**Mus musculus NADH dehydrogenase [ubiquinone] 1 beta subcomplex subunit 5, mitochondrial (Ndufb5) (entries 1 to 226 of 452)**

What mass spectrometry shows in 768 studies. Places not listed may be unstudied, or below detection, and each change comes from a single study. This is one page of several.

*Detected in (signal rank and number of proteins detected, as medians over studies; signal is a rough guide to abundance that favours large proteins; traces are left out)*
primary neurons  rank 120 of 9200 (1 study)
adipose tissue  rank 220 of 6500 (1 study)
left ventricle  rank 200 of 4700 (6 studies, 140 to 420)
right ventricle  rank 210 of 4800 (4 studies, 160 to 280)
brown adipose tissue  rank 220 of 3800 (12 studies, middle half 190 to 370)
kidney tubules  rank 280 of 6100 (2 studies, 230 to 340)
heart  rank 220 of 3400 (38 studies, middle half 180 to 290)
cardiomyocytes  rank 160 of 1600 (4 studies, 92 to 250)
heart infarct border zone  rank 220 of 2900 (1 study)
gastric epithelial cells  rank 280 of 4400 (1 study)
skeletal muscle fibers  rank 170 of 1500 (3 studies, 61 to 200)
intestinal smooth muscle  rank 140 of 960 (1 study)
right atrium  rank 350 of 5500 (2 studies, 170 to 520)
left atrium  rank 340 of 5300 (2 studies, 150 to 530)
circle of Willis  rank 320 of 4000 (1 study)
soleus muscle  rank 270 of 2700 (9 studies, middle half 260 to 280)
extensor digitorum longus muscle  rank 320 of 3400 (2 studies)
heart left ventricle  rank 280 of 2500 (8 studies, middle half 260 to 360)
intestinal villus  rank 180 of 1000 (1 study)
large intestine  rank 520 of 7300 (1 study)
skeletal muscle  rank 350 of 3200 (17 studies, middle half 300 to 500)
muscle-tendon junction  rank 360 of 3400 (1 study)
muscle  rank 370 of 3500 (3 studies, 310 to 640)
tibialis anterior muscle  rank 280 of 1900 (4 studies, 220 to 400)
tendon  rank 420 of 3600 (1 study)
primary hepatocytes  rank 490 of 4900 (2 studies, 370 to 620)
fetal liver HSPCs  rank 440 of 3800 (1 study)
hematopoietic progenitor cells  rank 590 of 6600 (1 study)
gonadal adipose tissue  rank 600 of 6400 (1 study)
subcutaneous white adipose tissue  rank 600 of 6100 (3 studies, 530 to 1700)
hypothalamus  rank 490 of 3900 (9 studies, middle half 460 to 620)
intestinal epithelial cells  rank 670 of 7300 (1 study)
cultured hippocampal neurons  rank 520 of 4400 (1 study)
kidney  rank 560 of 5100 (27 studies, middle half 450 to 670)
Purkinje cells  rank 410 of 2600 (1 study)
quadriceps muscle  rank 450 of 3100 (3 studies, 330 to 500)
cardiac outflow tract  rank 640 of 6200 (1 study)
MIN6 cells  rank 740 of 8300 (1 study)
gastrocnemius muscle  rank 420 of 2700 (7 studies, 160 to 760)
splenic red pulp macrophages  rank 660 of 6400 (1 study)
small intestine  rank 660 of 6000 (2 studies)
stomach  rank 750 of 7700 (3 studies, 310 to 1100)
small intestine epithelium  rank 560 of 4200 (2 studies, 180 to 950)
submandibular gland  rank 540 of 3900 (1 study)
colon epithelium (Mus musculus with Citrobacter rodentium)  rank 700 of 6300 (1 study)
hippocampal neurons  rank 750 of 7300 (2 studies, 650 to 850)
pancreas  rank 740 of 7000 (3 studies, 640 to 1500)
diaphragm  rank 700 of 6100 (1 study)
ventral tegmental area  rank 540 of 3200 (1 study)
thymus  rank 840 of 7800 (3 studies, 710 to 1700)
cerebellum  rank 590 of 3600 (9 studies, middle half 460 to 1300)
hippocampal CA pyramidal cell layer  rank 600 of 3800 (1 study)
neural retina  rank 780 of 6200 (2 studies, 710 to 840)
corpus callosum  rank 700 of 5100 (2 studies, 600 to 800)
striatum  rank 670 of 4500 (9 studies, middle half 540 to 850)
mixed forebrain culture  rank 580 of 3300 (1 study)
hippocampus  rank 660 of 4200 (42 studies, middle half 510 to 880)
intestinal crypt (Paneth cell-enriched)  rank 330 of 1000 (1 study)
C2C12 myotubes  rank 650 of 3800 (3 studies, 510 to 1500)
cone photoreceptors  rank 360 of 1100 (1 study)
brain endothelial cells  rank 700 of 4300 (5 studies, 240 to 1400)
brain  rank 730 of 4400 (43 studies, middle half 570 to 1100)
cortical cultures (Mus musculus with Human alphaherpesvirus 1)  rank 720 of 4100 (1 study)
rod photoreceptors  rank 370 of 1100 (1 study)
gonadal white adipocytes  rank 1000 of 7600 (1 study)
frontal cortex  rank 610 of 2800 (2 studies, 540 to 690)
bone marrow  rank 920 of 6200 (3 studies, 680 to 2000)
triceps brachii muscle  rank 520 of 2000 (1 study)
trachea  rank 420 of 1300 (1 study)
liver-recruited macrophages  rank 800 of 4600 (1 study)
superior mesenteric artery  rank 590 of 2400 (1 study)
neuroblastoma tumor  rank 1100 of 8200 (2 studies, 710 to 1500)
liver  rank 840 of 4800 (86 studies, middle half 680 to 1200)
cerebral cortex  rank 840 of 4500 (15 studies, middle half 660 to 1100)
dorsal root ganglion  rank 1100 of 7900 (3 studies, 880 to 2500)
pancreatic epithelial cells  rank 920 of 5400 (1 study)
lens fiber cells  rank 610 of 2300 (1 study)
cortex  rank 730 of 3400 (4 studies, 570 to 950)
GT1-7 cells  rank 770 of 3700 (1 study)
forebrain  rank 1100 of 7600 (1 study)
dentate gyrus granule cell layer  rank 780 of 3700 (1 study)
oocytes and preimplantation embryos  rank 660 of 2600 (1 study)
KP-1 cells  rank 780 of 3600 (1 study)
pancreatic islets  rank 1000 of 5700 (6 studies, 480 to 1500)
spinal cord neural stem cells  rank 970 of 5400 (1 study)
sperm  rank 860 of 4200 (3 studies, 640 to 1400)
astrocytes  rank 1100 of 6800 (2 studies, 230 to 2000)
bone marrow inflammatory monocytes  rank 1100 of 6700 (1 study)
microglia  rank 1100 of 6000 (9 studies, middle half 750 to 1300)
jejunum  rank 1000 of 5400 (3 studies, 930 to 2100)
embryonic cerebral cortex  rank 1100 of 6200 (2 studies, 970 to 1200)
nucleus accumbens  rank 570 of 1700 (2 studies, 480 to 660)
epididymal white adipose tissue  rank 970 of 4800 (5 studies, 520 to 1400)
KPK cells  rank 850 of 3700 (1 study)
peritoneal macrophages  rank 1200 of 6800 (1 study)
flexor digitorum brevis muscle  rank 570 of 1700 (1 study)
intestine  rank 1100 of 6000 (4 studies, 910 to 1300)
small cell lung cancer cells  rank 1100 of 5700 (1 study)
brainstem  rank 810 of 3300 (1 study)
cortical cultures  rank 930 of 4200 (1 study)
hepatoma cells  rank 1300 of 8600 (1 study)
spinal cord stem cell cultures  rank 1000 of 4900 (1 study)
spinal cord  rank 830 of 3300 (5 studies, 720 to 1900)
subcutaneous adipose tissue  rank 1200 of 6200 (2 studies, 1000 to 1300)
prefrontal cortex  rank 1100 of 5600 (4 studies, 620 to 1700)
bEnd.3 cells  rank 1100 of 5300 (2 studies, 580 to 1600)
cortical neurons  rank 1100 of 5500 (7 studies, 460 to 2100)
medial prefrontal cortex  rank 730 of 2400 (1 study)
olfactory bulb  rank 850 of 3200 (2 studies, 640 to 1100)
medial forebrain bundle  rank 580 of 1500 (1 study)
germinal vesicle oocytes  rank 930 of 3800 (2 studies, 700 to 1200)
Hepa 1-6 cells  rank 1200 of 6100 (2 studies, 290 to 2100)
hepatocytes  rank 980 of 3900 (5 studies, 250 to 2500)
proximal colon  rank 1200 of 5900 (1 study)
caudate putamen  rank 610 of 1500 (1 study)
distal colon  rank 1200 of 6000 (1 study)
Paneth cells  rank 1100 of 4600 (1 study)
ventral mesencephalon  rank 620 of 1500 (1 study)
back skin  rank 970 of 3600 (1 study)
motor cortex  rank 740 of 2100 (1 study)
ovary  rank 1300 of 6900 (2 studies, 1300 to 1400)
CGR8 cells  rank 1300 of 6000 (1 study)
thalamus  rank 1200 of 5200 (2 studies, 640 to 1700)
aorta  rank 1100 of 4000 (4 studies, 440 to 1500)
intestinal crypts  rank 1000 of 3800 (2 studies, 260 to 1800)
sublingual gland  rank 1100 of 3900 (1 study)
kidney cortex  rank 720 of 1700 (2 studies, 500 to 940)
ileum  rank 1100 of 3800 (2 studies, 650 to 1500)
glomeruli  rank 1700 of 9700 (1 study)
cortical astrocytes  rank 1400 of 6500 (1 study)
metaphase II oocytes  rank 710 of 1600 (1 study)
spleen  rank 1500 of 7000 (10 studies, middle half 1400 to 1900)
calvaria  rank 1200 of 4600 (1 study)
MII oocytes  rank 1300 of 5200 (3 studies, 1100 to 2500)
MH22a cells  rank 1400 of 6300 (1 study)
paw skin  rank 1500 of 6900 (2 studies, 1300 to 1800)
cortical GFP-negative cells  rank 1200 of 3900 (2 studies, 1000 to 1300)
spinal cord macrophages  rank 1700 of 8400 (1 study)
retina  rank 1100 of 3800 (14 studies, middle half 850 to 1300)
intestinal organoids  rank 1300 of 4600 (3 studies, 1100 to 1400)
Paneth cells (Mus musculus with Salmonella enterica)  rank 1300 of 4600 (1 study)
rectus femoris muscle  rank 970 of 2700 (1 study)
Hoxb8-FL cells  rank 960 of 2600 (1 study)
T cells  rank 1500 of 6100 (3 studies, 820 to 2800)
osteoclasts  rank 1100 of 3400 (1 study)
skin  rank 1400 of 5500 (2 studies, 1300 to 1500)
gonadal white adipose tissue  rank 620 of 1000 (1 study)
C2C12 cells  rank 1600 of 7200 (1 study)
glomerulus  rank 1300 of 4200 (5 studies, 300 to 1300)
dentate gyrus  rank 1200 of 3800 (2 studies, 1100 to 1300)
bone marrow-derived dendritic cells (Mus musculus with Murine coronavirus)  rank 990 of 2600 (1 study)
cecum  rank 1300 of 4200 (1 study)
prostate  rank 1100 of 3100 (2 studies, 1000 to 1200)
Neuro-2a cells  rank 1400 of 5200 (4 studies, 660 to 2100)
macrophages  rank 1500 of 5500 (2 studies, 1100 to 1800)
round spermatids  rank 1600 of 6100 (2 studies, 1300 to 1800)
oocytes  rank 920 of 2000 (7 studies, 350 to 1200)
pelvis  rank 1600 of 6100 (1 study)
calvarial osteoblasts  rank 1400 of 4800 (1 study)
marginal zone B cells  rank 1400 of 4900 (1 study)
splenic marginal zone B cells  rank 1400 of 4900 (1 study)
muscle stem cells  rank 1600 of 5900 (2 studies, 570 to 2600)
alveolar macrophages  rank 1300 of 4000 (1 study)
embryonic fibroblasts  rank 1700 of 6400 (20 studies, middle half 1300 to 2100)
kidney glomerulus  rank 2000 of 8800 (1 study)
lens  rank 1200 of 3100 (2 studies, 850 to 1500)
CD4+ T cells  rank 1800 of 6600 (8 studies, middle half 1700 to 2800)
tenocytes  rank 1700 of 6200 (1 study)
cecal submucosal edema  rank 1000 of 2100 (1 study)
Y1 cells  rank 1300 of 3400 (1 study)
testis  rank 1700 of 5900 (7 studies, 1400 to 4700)
sciatic nerve  rank 1800 of 6400 (5 studies, 940 to 2300)
lung  rank 1700 of 6000 (16 studies, middle half 1300 to 2300)
2-cell embryo  rank 960 of 1800 (2 studies, 760 to 1200)
1-cell embryo  rank 1000 of 2000 (2 studies, 780 to 1200)
forearm bone  rank 1800 of 6400 (1 study)
colon (Mus musculus with Citrobacter rodentium)  rank 1500 of 4700 (1 study)
bone marrow-derived dendritic cells  rank 1200 of 2900 (2 studies, 1000 to 1400)
neural stem cells  rank 1400 of 4000 (3 studies, 1300 to 2200)
cortico-hippocampal neurons  rank 1400 of 3800 (1 study)
inhibitory forebrain neurons  rank 1400 of 3800 (1 study)
kidney (Mus musculus with Mouse kidney parvovirus)  rank 1000 of 2100 (1 study)
N9 microglia  rank 1800 of 6300 (1 study)
peritoneal exudate cells  rank 1600 of 4700 (1 study)
colon  rank 1400 of 3400 (11 studies, middle half 1100 to 1900)
back skin dermis  rank 1000 of 1900 (1 study)
γδT17 cells  rank 1800 of 6100 (1 study)
NSC-34 cells  rank 1900 of 6300 (1 study)
visceral adipose tissue  rank 1900 of 6300 (2 studies, 1200 to 2600)
leukemia stem cells  rank 1900 of 6100 (2 studies, 1700 to 2000)
RAW264.7 cells (Mus musculus with Streptococcus suis)  rank 1300 of 2800 (1 study)
hippocampal slice culture  rank 1000 of 1800 (1 study)
forebrain excitatory neurons  rank 1700 of 4700 (1 study)
ear dermis  rank 1100 of 2000 (1 study)
late 1-cell embryo  rank 1800 of 5200 (2 studies, 900 to 2700)
colon epithelial cells  rank 1700 of 4700 (5 studies, 330 to 2500)
colon enterocytes  rank 960 of 1500 (1 study)
CLU177 cells  rank 1600 of 4100 (1 study)
cultured microglia  rank 2100 of 7000 (1 study)
full-grown oocytes  rank 1200 of 2200 (1 study)
CD8+ T cells  rank 2100 of 6700 (12 studies, middle half 1800 to 2300)
pluripotent stem cells  rank 2100 of 7000 (1 study)
pancreatic cancer organoids  rank 1800 of 5100 (1 study)
liver sinusoidal endothelial cells  rank 2100 of 6500 (1 study)
femur  rank 2100 of 6200 (1 study)
blood progenitor cells  rank 2400 of 8300 (1 study)
mesangial cells  rank 1500 of 3500 (1 study)
reticulocytes  rank 1400 of 2700 (1 study)
cancer-associated fibroblasts  rank 2000 of 5500 (1 study)
peritoneal mast cells  rank 1800 of 4700 (1 study)
blastocyst  rank 1700 of 4300 (4 studies, 860 to 3500)
colon absorptive progenitor cells  rank 1100 of 1600 (1 study)
AML12 cells  rank 2000 of 5800 (2 studies, 1600 to 2500)
late 2-cell embryo  rank 2000 of 5200 (2 studies, 1100 to 2800)
Ba/F3 cells  rank 2000 of 5300 (2 studies, 1700 to 2200)
podocytes  rank 1600 of 3500 (1 study)
bone marrow-derived macrophages  rank 2100 of 6200 (8 studies, middle half 1900 to 2300)
spleen B cells  rank 2100 of 5900 (2 studies, 1600 to 2600)
primary myoblasts  rank 2000 of 5000 (2 studies, 1500 to 2400)
3T3-L1 adipocytes  rank 1300 of 2200 (1 study)
pre-B cells  rank 1500 of 3000 (2 studies, 1500 to 1600)
glomerular endothelial cells  rank 1800 of 4000 (1 study)
Hoxb8 progenitor cells  rank 1900 of 4800 (1 study)
bone marrow pro/pre-B cells  rank 1800 of 4200 (1 study)
Hoxb8-derived macrophages  rank 1800 of 4300 (1 study)
RIL-175 cells  rank 1200 of 1900 (1 study)